# Polar metabolites of mouse skeletal muscle from sarcoma-bearing mice (HILIC negative mode)

Hind-limb soft tissue sarcomas were induced in mice by intramuscular 4-hydroxytamoxifen, which activates Pax7-CreER in muscle satellite cells to delete p53 and switch on oncogenic Nras. Skeletal muscle was collected from these tumour-bearing mice after a 6 h fast. Polar metabolites were extracted in cold 80% methanol and measured by hydrophilic interaction LC-MS in negative ion mode.

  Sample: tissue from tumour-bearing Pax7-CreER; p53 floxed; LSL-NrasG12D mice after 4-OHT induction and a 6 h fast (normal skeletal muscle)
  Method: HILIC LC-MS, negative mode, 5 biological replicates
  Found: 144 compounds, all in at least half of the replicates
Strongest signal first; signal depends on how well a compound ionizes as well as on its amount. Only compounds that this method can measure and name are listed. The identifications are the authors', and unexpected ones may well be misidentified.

1. Lactic acid
2. Taurine
3. Glucose 6-phosphate or Fructose 6-phosphate
4. IMP
5. Palmitic acid
6. Carnosine
7. Leucine or Isoleucine
8. FA 18:1
9. AMP
10. FA 18:2
11. Glutamic acid
12. Pyrophosphate
13. Stearic acid
14. Citric acid or Isocitric acid
15. Malic acid
16. Glycerol 3-phosphate
17. Lysine
18. myo-Inositol
19. Propionic acid
20. ADP
21. Aspartic acid
22. Pyruvic acid
23. Hypoxanthine
24. Palmitoleic acid
25. Tryptophan
26. Inosine
27. Arachidonic acid
28. Myristic acid
29. UMP
30. Succinic acid
31. Xanthine
32. Valine
33. 3-Hydroxybutyric acid
34. Arginine
35. DHA
36. Erythrose 4-phosphate
37. Dihydroxyacetone phosphate
38. N-Acetylaspartic acid or 2-Amino-3-oxoadipic acid
39. Uridine
40. Glucose
41. ADP-ribose
42. Fructose 1,6-bisphosphate
43. Ribose phosphate
44. Fumaric acid
45. 3-Methyl-2-oxovaleric acid or 4-Methyl-2-oxovaleric acid
46. 9(10)-EpOME or 12(13)-EpOME
47. 3-Phosphoglyceric acid or 2-Phosphoglyceric acid
48. Gulonic acid
49. Nonanoic acid
50. Threonic acid
51. ATP
52. UDP-N-acetylglucosamine or UDP-N-acetylgalactosamine
53. Hexitol
54. Cytidine
55. Lauric acid
56. Capric acid
57. Acetoacetic acid
58. 3,6-Dihydroxytetradec-8-enoic acid
59. GMP
60. Docosapentaenoic acid
61. FA 20:3
62. Margaric acid
63. Uracil
64. Pentadecanoic acid
65. UDP
66. CMP
67. GDP
68. 2-Methylglutaconic acid
69. 2-Hydroxyglutaric acid
70. UDP-glucose or UDP-galactose
71. Pentitol
72. beta-Hydroxy-beta-methylbutyric acid
73. Fucose 1-phosphate
74. Xylonic acid or Lyxonic acid
75. Eicosenoic acid
76. FA 14:1
77. Itaconic acid or Mesaconic acid
78. KDN
79. N-Formylglycinamide ribonucleotide
80. cis-Aconitic acid
81. Erythrulose
82. Phosphoenolpyruvic acid
83. Thymidine
84. 16-Hydroxypalmitic acid
85. 6-Phosphogluconic acid
86. Pyroglutamic acid or 1-Pyrroline-3-hydroxy-5-carboxylic acid
87. Glucosamine 6-phosphate
88. Guanosine
89. Hypotaurine
90. Deoxyuridine
91. Cysteic acid
92. Fructoselysine 3-phosphate
93. Azelaic acid
94. Deoxyinosine
95. NADH
96. Argininosuccinic acid
97. Sedoheptulose 7-phosphate
98. Phosphocreatine
99. 6-Hydroxytetradeca-2,4,8-trienoic acid
100. 4-Hydroperoxy-2-nonenal
101. N-Acetylglutamic acid
102. gamma-Glutamyl-2-aminobutyric acid
103. N-Acetylserylaspartic acid
104. 10-Hydroxydecanoic acid
105. 3-Methyl-2-oxobutanoic acid
106. CDP
107. Glucuronic acid 1-phosphate
108. Deoxyribose 5-phosphate or Deoxyribose 1-phosphate
109. GTP
110. 4-Hydroxydodec-6-enoic acid
111. 11'-Carboxy-alpha-chromanol
112. Pristanic acid
113. Cholesterol sulfate
114. Galactosylglycerol
115. Fucose
116. UTP
117. 12-Hydroxydodecanoic acid
118. Dihydroxyoctadecenoic acid
119. Hexadecanedioic acid
120. 14-Hydroxytetradecanoic acid
121. Sedoheptulose 1,7-bisphosphate
122. 3-Hydroxyanthranilic acid
123. 2-Oxoglutaric acid
124. 2-Aminomuconic acid
125. trans-4,5-Epoxy-2(E)-decenal
126. Glycylphenylalanine
127. Methylcitric acid
128. Pantothenic acid
129. Fructosylglycine
130. Phosphoserine
131. N-Formiminoglutamic acid
132. Taurodeoxycholic acid or Taurochenodeoxycholic acid
133. Fructosyllysine
134. 5-Aminoimidazole-4-carboxamide ribotide
135. 4-Pyridoxic acid
136. UDP-glucuronic acid
137. 12,13-Epoxy-9-hydroperoxy-10-octadecenoic acid
138. Glycinamide ribonucleotide
139. dUMP
140. CTP
141. Allantoic acid
142. Dihydroorotic acid
143. N-Carbamoylaspartic acid
144. N-Acetylcystathionine

Lactate and taurine dominate, followed by hexose phosphates and IMP, with carnosine, a dipeptide characteristic of skeletal muscle, also high. IMP far exceeds ATP, and phosphocreatine ranks low. This pattern is typical of adenine nucleotide and phosphocreatine breakdown after excision, so energy-charge metabolites should be read with caution.